## Protein-serine/threonine kinase (PDK3), Sus scrofa

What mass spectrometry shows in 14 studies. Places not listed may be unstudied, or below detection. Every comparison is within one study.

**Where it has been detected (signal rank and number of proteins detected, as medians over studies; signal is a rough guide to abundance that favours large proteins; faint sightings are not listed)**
• anterior pituitary cells: #720 of 6400 (1 study)
• caudate nucleus: #1200 of 5100 (1 study)
• kidney: #950 of 3300 (1 study)
• heart: #800 of 2400 (1 study)
• artery: #930 of 2100 (1 study)
• cerebral cortex: #1400 of 4600 (1 study)
• duodenum: #1300 of 3500 (1 study)
• oocytes: #1000 of 1700 (1 study)
• left ventricle: #1800 of 5000 (1 study)
• jejunum: #1500 of 3500 (1 study)
• longissimus dorsi muscle: #1900 of 5100 (1 study)
• right ventricle: #1900 of 5000 (1 study)
• right atrium: #2300 of 5200 (1 study)
• left atrium: #2400 of 5200 (1 study)
• pituitary gland: #2900 of 6400 (1 study)
• pancreatic ductal organoids: #3400 of 8300 (1 study)
• pancreas: #3200 of 6500 (2 studies, 2900 to 3500)
• proximal colon: #2400 of 3500 (1 study)
• lung: #3300 of 6100 (1 study)

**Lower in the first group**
• longissimus dorsi muscle of large-body Lijiang pigs; 6 months vs 0 months old, large-body Lijiang pigs: quantified only in large 0 mo (n=3)
• longissimus dorsi muscle of small-body Lijiang pigs; 6 months vs 0 months old, small-body Lijiang pigs: quantified only in small 0 mo (n=3)

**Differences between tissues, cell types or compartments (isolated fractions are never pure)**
• gastrointestinal mucus of adult pig; jejunum vs proximal colon: 1.4× higher (n=3)